== Plasmodium falciparum PF3D7_1339900 (ABC transporter B family member 5, putative) [A0A5K1K993] ==

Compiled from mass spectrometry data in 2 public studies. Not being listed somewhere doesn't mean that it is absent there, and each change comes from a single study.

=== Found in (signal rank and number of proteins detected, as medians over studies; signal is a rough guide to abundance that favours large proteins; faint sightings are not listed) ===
gametocytes: rank 1200 of 4300 (1 study)
cultured cells: rank 2500 of 4100 (1 study)
asexual blood stage (Plasmodium falciparum with Homo sapiens): rank 3800 of 5900 (1 study)